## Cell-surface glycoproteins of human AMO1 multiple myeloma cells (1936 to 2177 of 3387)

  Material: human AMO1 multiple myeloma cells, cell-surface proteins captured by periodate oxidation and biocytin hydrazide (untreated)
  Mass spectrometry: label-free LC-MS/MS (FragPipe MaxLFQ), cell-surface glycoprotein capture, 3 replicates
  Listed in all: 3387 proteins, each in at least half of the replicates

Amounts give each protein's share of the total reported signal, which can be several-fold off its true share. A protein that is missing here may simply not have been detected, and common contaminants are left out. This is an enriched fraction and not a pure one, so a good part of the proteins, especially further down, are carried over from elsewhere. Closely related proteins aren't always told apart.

| Symbol | Protein | Abundance (ppm) | Seen in | Known location |
| --- | --- | --- | --- | --- |
| YY1 | Transcriptional repressor protein YY1 | 86 | 3/3 | nucleus |
| LSP1 | Lymphocyte-specific protein 1 | 86 | 3/3 | cell membrane |
| TMEM214 | Transmembrane protein 214 | 86 | 3/3 | endoplasmic reticulum |
| SF1 | Splicing factor 1 | 86 | 3/3 | nucleus |
| INTS6 | Integrator complex subunit 6 | 86 | 3/3 | nucleus and chromosome |
| SNAP23 | Synaptosomal-associated protein 23 | 86 | 3/3 | cell membrane and synapse |
| NOL11 | Nucleolar protein 11 | 86 | 3/3 | nucleus and nucleolus |
| PLOD3 | Multifunctional procollagen lysine hydroxylase and glycosyltransferase LH3 | 85 | 3/3 | rough endoplasmic reticulum and endoplasmic reticulum |
| SOAT1 | Sterol O-acyltransferase 1 | 85 | 3/3 | endoplasmic reticulum |
| PCYT1A | Choline-phosphate cytidylyltransferase A | 85 | 3/3 | cytoplasm and cytosol |
| STAG1 | Cohesin subunit SA-1 | 85 | 3/3 | nucleus and chromosome |
| ELFN1 | Protein ELFN1 | 85 | 3/3 | membrane and cell projection |
| KIAA1217 | Sickle tail protein homolog | 85 | 3/3 | cytoplasm and cytoskeleton |
| MYO1F | Unconventional myosin-If | 85 | 3/3 |  |
| COX15 | Heme A synthase COX15 | 85 | 3/3 | mitochondrion |
| MYG1 | MYG1 exonuclease | 85 | 3/3 | nucleus and nucleoplasm |
| ACSF2 | Medium-chain acyl-CoA ligase ACSF2, mitochondrial | 85 | 3/3 | mitochondrion |
| TFB2M | Dimethyladenosine transferase 2, mitochondrial | 85 | 3/3 | mitochondrion |
| SYNE3 | Nesprin-3 | 85 | 3/3 | nucleus and rough endoplasmic reticulum |
| COLGALT1 | Procollagen galactosyltransferase 1 | 85 | 3/3 | endoplasmic reticulum |
| RTF1 | RNA polymerase-associated protein RTF1 homolog | 85 | 3/3 | nucleus and nucleoplasm |
| VPS35L | VPS35 endosomal protein-sorting factor-like | 85 | 3/3 | membrane and endosome |
| FDX1 | Adrenodoxin, mitochondrial | 85 | 2/3 | mitochondrion |
| NLRX1 | NLR family member X1 | 85 | 3/3 | mitochondrion |
| KRR1 | KRR1 small subunit processome component homolog | 85 | 3/3 | nucleus and nucleolus |
| GET3 | ATPase GET3 | 85 | 3/3 | cytoplasm and endoplasmic reticulum |
| FNDC3A | Fibronectin type-III domain-containing protein 3A | 85 | 3/3 | Golgi |
| ACTL6A | Actin-like protein 6A | 85 | 3/3 | nucleus |
| MRTO4 | mRNA turnover protein 4 homolog | 85 | 3/3 | nucleus and nucleolus |
| CORO1C | Coronin-1C | 85 | 3/3 | cell membrane and cell projection |
| TSPAN33 | Tetraspanin-33 | 85 | 3/3 | cell membrane and cell junction |
| TPD52L2 | Tumor protein D54 | 84 | 3/3 |  |
| DCP1A | mRNA-decapping enzyme 1A | 84 | 3/3 | cytoplasm and p-body |
| CSTF3 | Cleavage stimulation factor subunit 3 | 84 | 3/3 | nucleus |
| VPS53 | Vacuolar protein sorting-associated protein 53 homolog | 84 | 3/3 | Golgi and endosome membrane |
| DOCK8 | Dedicator of cytokinesis protein 8 | 84 | 3/3 | cytoplasm and cell membrane |
| SYVN1 | E3 ubiquitin-protein ligase synoviolin | 84 | 3/3 | endoplasmic reticulum |
| NT5C3A | Cytosolic 5'-nucleotidase 3A | 84 | 3/3 | cytoplasm and endoplasmic reticulum |
| CIRBP | Cold-inducible RNA-binding protein | 84 | 3/3 | nucleus and nucleoplasm |
| ATPAF2 | ATP synthase mitochondrial F1 complex assembly factor 2 | 84 | 3/3 | mitochondrion |
| SAR1B | Small COPII coat GTPase SAR1B | 84 | 3/3 | endoplasmic reticulum and Golgi |
| CYB5R3 | NADH-cytochrome b5 reductase 3 | 84 | 3/3 | endoplasmic reticulum and mitochondrion |
| RPS6KA1 | Ribosomal protein S6 kinase alpha-1 | 84 | 3/3 | nucleus and cytoplasm |
| TALDO1 | Transaldolase | 84 | 3/3 | nucleus and cytoplasm |
| ACAD10 | Acyl-CoA dehydrogenase family member 10 | 84 | 3/3 |  |
| MAP2K4 | Dual specificity mitogen-activated protein kinase kinase 4 | 84 | 3/3 | cytoplasm and nucleus |
| DGKA | Diacylglycerol kinase alpha | 84 | 3/3 | cytoplasm and cytosol |
| NASP | Nuclear autoantigenic sperm protein | 84 | 3/3 | cytoplasm and nucleus |
| CMPK1 | UMP-CMP kinase | 84 | 3/3 | nucleus and cytoplasm |
| ZNF512 | Zinc finger protein 512 | 84 | 3/3 | nucleus |
| LRRFIP1 | Leucine-rich repeat flightless-interacting protein 1 | 84 | 3/3 | nucleus and cytoplasm |
| NUP88 | Nuclear pore complex protein Nup88 | 84 | 3/3 | nucleus and nuclear pore complex |
| ALG3 | Dol-P-Man:Man(5)GlcNAc(2)-PP-Dol alpha-1,3-mannosyltransferase | 84 | 3/3 | endoplasmic reticulum |
| TUBB6 | Tubulin beta-6 chain | 83 | 3/3 | cytoplasm and cytoskeleton |
| TM9SF1 | Transmembrane 9 superfamily member 1 | 83 | 3/3 | lysosome and cytoplasmic vesicle |
| ZNF24 | Zinc finger protein 24 | 83 | 3/3 | nucleus |
| GCAT | 2-amino-3-ketobutyrate coenzyme A ligase, mitochondrial | 83 | 2/3 | mitochondrion and nucleus |
| ABT1 | Activator of basal transcription 1 | 83 | 3/3 | nucleus and nucleolus |
| NOP14 | Nucleolar protein 14 | 83 | 3/3 | nucleus and nucleolus |
| LAMTOR2 | Ragulator complex protein LAMTOR2 | 83 | 3/3 | late endosome membrane and lysosome |
| OAS2 | 2'-5'-oligoadenylate synthase 2 | 83 | 3/3 | cytoplasm and perinuclear region |
| ARHGAP30 | Rho GTPase-activating protein 30 | 83 | 3/3 | cytoplasmic vesicle |
| ORC3 | Origin recognition complex subunit 3 | 83 | 3/3 | nucleus and chromosome |
| ACSL5 | Long-chain-fatty-acid--CoA ligase 5 | 83 | 3/3 | mitochondrion and endoplasmic reticulum |
| QRICH1 | Transcriptional regulator QRICH1 | 83 | 3/3 | nucleus and cytoplasm |
| SERINC1 | Serine incorporator 1 | 83 | 3/3 | endoplasmic reticulum |
| OTULIN | Ubiquitin thioesterase otulin | 83 | 3/3 | cytoplasm |
| DCC | Netrin receptor DCC | 83 | 3/3 | membrane |
| TOR1A | Torsin-1A | 83 | 3/3 | endoplasmic reticulum and nucleus |
| IQSEC1 | IQ motif and SEC7 domain-containing protein 1 | 83 | 3/3 | cytoplasm and nucleus |
| NEMP1 | Nuclear envelope integral membrane protein 1 | 82 | 2/3 | nucleus |
| ABHD14B | Putative protein-lysine deacylase ABHD14B | 82 | 3/3 | cytoplasm and nucleus |
| SULT1A1 | Sulfotransferase 1A1 | 82 | 3/3 | cytoplasm |
| ARPC3 | Actin-related protein 2/3 complex subunit 3 | 82 | 3/3 | cytoplasm and cytoskeleton |
| BRD4 | Bromodomain-containing protein 4 | 82 | 3/3 | nucleus and chromosome |
| FKBP1A | Peptidyl-prolyl cis-trans isomerase FKBP1A | 82 | 3/3 | cytoplasm and cytosol |
| MRPL44 | Large ribosomal subunit protein mL44 | 82 | 3/3 | mitochondrion |
| FHOD1 | FH1/FH2 domain-containing protein 1 | 82 | 3/3 | cytoplasm and cytoskeleton |
| ARMC6 | Armadillo repeat-containing protein 6 | 82 | 3/3 |  |
| POLR1A | DNA-directed RNA polymerase I subunit RPA1 | 82 | 3/3 | nucleus and nucleolus |
| NIP7 | 60S ribosome subunit biogenesis protein NIP7 homolog | 82 | 3/3 | nucleus and nucleolus |
| CDYL | Chromodomain Y-like protein | 82 | 3/3 | nucleus and chromosome |
| ARPC2 | Actin-related protein 2/3 complex subunit 2 | 82 | 3/3 | cytoplasm and cytoskeleton |
| UTP14A | U3 small nucleolar RNA-associated protein 14 homolog A | 82 | 3/3 | nucleus and nucleolus |
| DDX51 | ATP-dependent RNA helicase DDX51 | 82 | 3/3 | nucleus and nucleolus |
| SEC24B | Protein transport protein Sec24B | 82 | 3/3 | cytoplasmic vesicle and copii-coated vesicle membrane |
| MIA3 | Transport and Golgi organization protein 1 homolog | 82 | 3/3 | endoplasmic reticulum |
| TMCO1 | Calcium load-activated calcium channel | 82 | 3/3 | endoplasmic reticulum and Golgi |
| ARID3A | AT-rich interactive domain-containing protein 3A | 82 | 3/3 | nucleus and cytoplasm |
| STAU2 | Double-stranded RNA-binding protein Staufen homolog 2 | 82 | 3/3 | cytoplasm and nucleus |
| MLH1 | DNA mismatch repair protein Mlh1 | 82 | 3/3 | nucleus and chromosome |
| OGT | UDP-N-acetylglucosamine--peptide N-acetylglucosaminyltransferase 110 kDa subunit | 82 | 3/3 | nucleus and cytoplasm |
| VPS37B | Vacuolar protein sorting-associated protein 37B | 81 | 3/3 | late endosome membrane |
| CLK3 | Dual specificity protein kinase CLK3 | 81 | 3/3 | nucleus and cytoplasm |
| DOCK11 | Dedicator of cytokinesis protein 11 | 81 | 3/3 |  |
| GBA1 | Lysosomal acid glucosylceramidase | 81 | 3/3 | lysosome |
| B4GAT1 | Beta-1,4-glucuronyltransferase 1 | 81 | 3/3 | Golgi |
| SPTLC1 | Serine palmitoyltransferase 1 | 81 | 3/3 | endoplasmic reticulum |
| RAB3GAP2 | Rab3 GTPase-activating protein non-catalytic subunit | 81 | 3/3 | cytoplasm and endoplasmic reticulum |
| PGRMC2 | Membrane-associated progesterone receptor component 2 | 81 | 3/3 | membrane and nucleus |
| CANT1 | Soluble calcium-activated nucleotidase 1 | 81 | 3/3 | endoplasmic reticulum and Golgi |
| NRP2 | Neuropilin-2 | 81 | 3/3 | membrane and secreted |
| CPNE1 | Copine-1 | 81 | 3/3 | nucleus and cytoplasm |
| LETM1 | Mitochondrial proton/calcium exchanger protein | 81 | 3/3 | mitochondrion |
| AFG2A | ATPase family gene 2 protein homolog A | 81 | 3/3 | cytoplasm and mitochondrion |
| ABHD16A | Phosphatidylserine lipase ABHD16A | 81 | 3/3 | membrane |
| SNRPA | U1 small nuclear ribonucleoprotein A | 81 | 2/3 | nucleus |
| TCEA1 | Transcription elongation factor A protein 1 | 81 | 3/3 | nucleus |
| CYRIB | CYFIP-related Rac1 interactor B | 81 | 3/3 | membrane and mitochondrion |
| G6PD | Glucose-6-phosphate 1-dehydrogenase | 81 | 3/3 | cytoplasm and cytosol |
| ENOPH1 | Enolase-phosphatase E1 | 81 | 3/3 | cytoplasm and nucleus |
| ARHGDIB | Rho GDP-dissociation inhibitor 2 | 81 | 3/3 | cytoplasm and cytosol |
| BCKDHA | 2-oxoisovalerate dehydrogenase subunit alpha, mitochondrial | 81 | 3/3 | mitochondrion |
| IL16 | Pro-interleukin-16 | 80 | 3/3 | secreted and cytoplasm |
| TBPL1 | TATA box-binding protein-like 1 | 80 | 3/3 | cytoplasm and nucleus |
| APPL1 | DCC-interacting protein 13-alpha | 80 | 3/3 | early endosome membrane and nucleus |
| DDX56 | Probable ATP-dependent RNA helicase DDX56 | 80 | 3/3 | nucleus and nucleolus |
| VPS11 | Vacuolar protein sorting-associated protein 11 homolog | 80 | 3/3 | endosome and late endosome membrane |
| ANXA7 | Annexin A7 | 80 | 3/3 |  |
| WAPL | Wings apart-like protein homolog | 80 | 3/3 | nucleus and chromosome |
| TCERG1 | Transcription elongation regulator 1 | 80 | 3/3 | nucleus |
| TM9SF2 | Transmembrane 9 superfamily member 2 | 80 | 3/3 | endosome membrane and Golgi |
| FAHD2A | Oxaloacetate tautomerase FAHD2A, mitochondrial | 80 | 3/3 | mitochondrion |
| SARS1 | Serine--tRNA ligase, cytoplasmic | 80 | 3/3 | cytoplasm and nucleus |
| RBBP7 | Histone-binding protein RBBP7 | 80 | 3/3 | nucleus |
| SEC23A | Protein transport protein Sec23A | 80 | 3/3 | cytoplasmic vesicle and copii-coated vesicle membrane |
| ARFGAP2 | ADP-ribosylation factor GTPase-activating protein 2 | 80 | 3/3 | cytoplasm and Golgi |
| ABHD10 | Palmitoyl-protein thioesterase ABHD10, mitochondrial | 80 | 3/3 | mitochondrion |
| STING1 | Stimulator of interferon genes protein | 80 | 3/3 | endoplasmic reticulum and cytoplasm |
| USP10 | Ubiquitin carboxyl-terminal hydrolase 10 | 80 | 3/3 | cytoplasm and nucleus |
| ABI1 | Abl interactor 1 | 80 | 3/3 | cytoplasm and nucleus |
| MED16 | Mediator of RNA polymerase II transcription subunit 16 | 80 | 3/3 | nucleus |
| FRMD6 | FERM domain-containing protein 6 | 80 | 3/3 | cytoplasm and cell membrane |
| PEX3 | Peroxisomal biogenesis factor 3 | 80 | 3/3 | peroxisome |
| TFG | Protein TFG | 80 | 3/3 | endoplasmic reticulum |
| ERBIN | Erbin | 80 | 3/3 | cell junction and hemidesmosome |
| RHOT1 | Mitochondrial Rho GTPase 1 | 80 | 3/3 | mitochondrion |
| MTOR | Serine/threonine-protein kinase mTOR | 80 | 3/3 | lysosome and endoplasmic reticulum |
| IST1 | IST1 homolog | 80 | 3/3 | cytoplasmic vesicle and cytoplasm |
| PANK4 | 4'-phosphopantetheine phosphatase | 79 | 3/3 | cytoplasm |
| EIF4E2 | Eukaryotic translation initiation factor 4E type 2 | 79 | 3/3 | cytoplasm and p-body |
| FAF1 | FAS-associated factor 1 | 79 | 3/3 | nucleus |
| ACADVL | Very long-chain specific acyl-CoA dehydrogenase, mitochondrial | 79 | 3/3 | mitochondrion |
| TNFAIP3 | Tumor necrosis factor alpha-induced protein 3 | 79 | 3/3 | cytoplasm and nucleus |
| SDAD1 | Protein SDA1 homolog | 79 | 3/3 | nucleus and nucleolus |
| HEATR5B | HEAT repeat-containing protein 5B | 79 | 3/3 | cytoplasm and perinuclear region |
| PRPS1 | Ribose-phosphate pyrophosphokinase 1 | 79 | 3/3 |  |
| ITCH | E3 ubiquitin-protein ligase Itchy homolog | 79 | 3/3 | cell membrane and cytoplasm |
| GTPBP2 | GTP-binding protein 2 | 79 | 3/3 |  |
| ZNF384 | Zinc finger protein 384 | 79 | 3/3 | nucleus |
| GPATCH8 | G patch domain-containing protein 8 | 79 | 3/3 |  |
| ADD1 | Alpha-adducin | 79 | 3/3 | cytoplasm and cytoskeleton |
| PABPC1 | Polyadenylate-binding protein 1 | 79 | 3/3 | cytoplasm and stress granule |
| SAFB | Scaffold attachment factor B1 | 79 | 3/3 | nucleus |
| USP47 | Ubiquitin carboxyl-terminal hydrolase 47 | 79 | 3/3 | cytoplasm |
| TRADD | Tumor necrosis factor receptor type 1-associated DEATH domain protein | 79 | 3/3 | nucleus and cytoplasm |
| PRKAA1 | 5'-AMP-activated protein kinase catalytic subunit alpha-1 | 78 | 3/3 | cytoplasm and nucleus |
| NUDC | Nuclear migration protein nudC | 78 | 3/3 | cytoplasm and cytoskeleton |
| UCK2 | Uridine-cytidine kinase 2 | 78 | 3/3 |  |
| ATRX | Transcriptional regulator ATRX | 78 | 3/3 | nucleus and chromosome |
| TIMM21 | Mitochondrial import inner membrane translocase subunit Tim21 | 78 | 3/3 | mitochondrion |
| NEDD8 | Ubiquitin-like protein NEDD8 | 78 | 3/3 | nucleus |
| RPA3 | Replication protein A 14 kDa subunit | 78 | 2/3 | nucleus |
| BUB3 | Mitotic checkpoint protein BUB3 | 78 | 3/3 | nucleus and chromosome |
| UBR5 | E3 ubiquitin-protein ligase UBR5 | 78 | 3/3 | nucleus and cytoplasm |
| ARL6IP4 | ADP-ribosylation factor-like protein 6-interacting protein 4 | 78 | 3/3 | nucleus and nucleolus |
| RBM12B | RNA-binding protein 12B | 78 | 3/3 |  |
| DNASE2 | Deoxyribonuclease-2-alpha | 78 | 3/3 | lysosome |
| PNP | Purine nucleoside phosphorylase | 78 | 3/3 | cytoplasm |
| LIG1 | DNA ligase 1 | 78 | 3/3 | nucleus |
| MRPS10 | Small ribosomal subunit protein uS10m | 78 | 3/3 | mitochondrion |
| FAM171B | Protein FAM171B | 78 | 3/3 | cytoplasmic granule and membrane |
| SIAE | Sialate O-acetylesterase | 78 | 3/3 | lysosome and cytoplasm |
| FIBP | Acidic fibroblast growth factor intracellular-binding protein | 78 | 3/3 | nucleus and endomembrane system |
| ALG1 | Chitobiosyldiphosphodolichol beta-mannosyltransferase | 78 | 3/3 | endoplasmic reticulum |
| CYB5R1 | NADH-cytochrome b5 reductase 1 | 78 | 3/3 | membrane |
| UBE3A | Ubiquitin-protein ligase E3A | 77 | 3/3 | cytoplasm and nucleus |
| SNX8 | Sorting nexin-8 | 77 | 3/3 | early endosome membrane |
| MARCKS | Myristoylated alanine-rich C-kinase substrate | 77 | 3/3 | cell membrane and cytoplasm |
| DUT | Deoxyuridine 5'-triphosphate nucleotidohydrolase, mitochondrial | 77 | 3/3 | nucleus and mitochondrion |
| INTS1 | Integrator complex subunit 1 | 77 | 3/3 | nucleus |
| CTDP1 | RNA polymerase II subunit A C-terminal domain phosphatase | 77 | 3/3 | nucleus and cytoplasm |
| ATRN | Attractin | 77 | 3/3 | cell membrane and secreted |
| CACYBP | Calcyclin-binding protein | 77 | 3/3 | nucleus and cytoplasm |
| MKRN2 | E3 ubiquitin-protein ligase makorin-2 | 77 | 3/3 | cytoplasm and nucleus |
| UBXN6 | UBX domain-containing protein 6 | 77 | 3/3 | cytoplasm and cytosol |
| CISD1 | CDGSH iron-sulfur domain-containing protein 1 | 77 | 2/3 | mitochondrion |
| PSMD5 | 26S proteasome non-ATPase regulatory subunit 5 | 77 | 3/3 |  |
| GLO1 | Lactoylglutathione lyase | 77 | 2/3 |  |
| AP3S2 | AP-3 complex subunit sigma-2 | 77 | 3/3 | Golgi and cytoplasmic vesicle membrane |
| MARCHF5 | E3 ubiquitin-protein ligase MARCHF5 | 77 | 3/3 | mitochondrion and endoplasmic reticulum |
| USP48 | Ubiquitin carboxyl-terminal hydrolase 48 | 77 | 3/3 | cytoplasm and nucleus |
| MAGOHB | Protein mago nashi homolog 2 | 77 | 3/3 | nucleus |
| TNPO2 | Transportin-2 | 77 | 3/3 | cytoplasm and nucleus |
| P2RX4 | P2X purinoceptor 4 | 77 | 3/3 | cell membrane and lysosome |
| UBAC1 | Ubiquitin-associated domain-containing protein 1 | 77 | 3/3 | cytoplasm |
| PSMB9 | Proteasome subunit beta type-9 | 76 | 3/3 | cytoplasm and nucleus |
| BMPR2 | Bone morphogenetic protein receptor type-2 | 76 | 3/3 | cell membrane |
| TFIP11 | Tuftelin-interacting protein 11 | 76 | 3/3 | cytoplasm and nucleus |
| C17orf75 | Protein Njmu-R1 | 76 | 3/3 | Golgi and cytoplasmic vesicle |
| MAT2B | Methionine adenosyltransferase 2 subunit beta | 76 | 3/3 |  |
| LEMD3 | Inner nuclear membrane protein Man1 | 76 | 3/3 | nucleus |
| DARS2 | Aspartate--tRNA ligase, mitochondrial | 76 | 3/3 | mitochondrion |
| WASF2 | Actin-binding protein WASF2 | 76 | 3/3 | cytoplasm and cytoskeleton |
| SNX2 | Sorting nexin-2 | 76 | 3/3 | early endosome membrane and cell projection |
| DDX31 | ATP-dependent DNA helicase DDX31 | 76 | 3/3 | nucleus and nucleolus |
| FLVCR1 | Choline/ethanolamine transporter FLVCR1 | 76 | 3/3 | cell membrane and mitochondrion |
| AKAP9 | A-kinase anchor protein 9 | 76 | 3/3 | Golgi and cytoplasm |
| NOTCH1 | Neurogenic locus notch homolog protein 1 | 76 | 3/3 | cell membrane and late endosome membrane |
| BYSL | Bystin | 76 | 3/3 | cytoplasm and nucleus |
| OSBP | Oxysterol-binding protein 1 | 76 | 3/3 | cytoplasm and cytosol |
| MRPL43 | Large ribosomal subunit protein mL43 | 76 | 2/3 | mitochondrion |
| NEK7 | Serine/threonine-protein kinase Nek7 | 76 | 3/3 | nucleus and cytoplasm |
| DDRGK1 | DDRGK domain-containing protein 1 | 76 | 3/3 | endoplasmic reticulum |
| GRK6 | G protein-coupled receptor kinase 6 | 76 | 3/3 | membrane |
| NAXE | NAD(P)H-hydrate epimerase | 76 | 3/3 | mitochondrion and secreted |
| MRPL50 | Large ribosomal subunit protein mL50 | 76 | 3/3 | mitochondrion |
| CAT | Catalase | 76 | 3/3 | peroxisome |
| ELMOD2 | ELMO domain-containing protein 2 | 76 | 3/3 |  |
| PPIG | Peptidyl-prolyl cis-trans isomerase G | 75 | 3/3 | nucleus |
| FXR2 | RNA-binding protein FXR2 | 75 | 3/3 | cytoplasm and cytoplasmic ribonucleoprotein granule |
| SH2B2 | SH2B adapter protein 2 | 75 | 3/3 | cytoplasm and cell membrane |
| CELF2 | CUGBP Elav-like family member 2 | 75 | 3/3 | nucleus and cytoplasm |
| ZNG1A | Zinc-regulated GTPase metalloprotein activator 1A | 75 | 3/3 | nucleus |
| DNTTIP2 | Deoxynucleotidyltransferase terminal-interacting protein 2 | 75 | 3/3 | nucleus and nucleolus |
| ZC3H4 | Zinc finger CCCH domain-containing protein 4 | 75 | 3/3 | chromosome |
| OGFR | Opioid growth factor receptor | 75 | 3/3 | cytoplasm and nucleus |
| LDLRAP1 | Low density lipoprotein receptor adapter protein 1 | 75 | 3/3 | cytoplasm |
| PRPSAP2 | Phosphoribosyl pyrophosphate synthase-associated protein 2 | 75 | 3/3 |  |
| POLR2L | DNA-directed RNA polymerases I, II, and III subunit RPABC5 | 75 | 3/3 | nucleus and nucleolus |
| PBDC1 | Protein PBDC1 | 75 | 3/3 |  |
| CHD7 | Chromodomain-helicase-DNA-binding protein 7 | 75 | 3/3 | nucleus and nucleolus |
| CDKN2AIP | CDKN2A-interacting protein | 75 | 3/3 | nucleus and nucleoplasm |
| TIMM23 | Mitochondrial import inner membrane translocase subunit Tim23 | 75 | 3/3 | mitochondrion |
| HSPA14 | Heat shock 70 kDa protein 14 | 75 | 3/3 | cytoplasm and cytosol |
| HIRA | Protein HIRA | 75 | 2/3 | nucleus and pml body |
| STK4 | Serine/threonine-protein kinase 4 | 75 | 3/3 | cytoplasm and nucleus |
| ARHGEF7 | Rho guanine nucleotide exchange factor 7 | 74 | 3/3 | cell junction and focal adhesion |
| SCP2 | Sterol carrier protein 2 | 74 | 3/3 | peroxisome and cytoplasm |
| YIF1B | Protein YIF1B | 74 | 3/3 | endoplasmic reticulum and Golgi |
| ANKHD1 | Ankyrin repeat and KH domain-containing protein 1 | 74 | 3/3 | cytoplasm |
| DSTN | Destrin | 74 | 3/3 |  |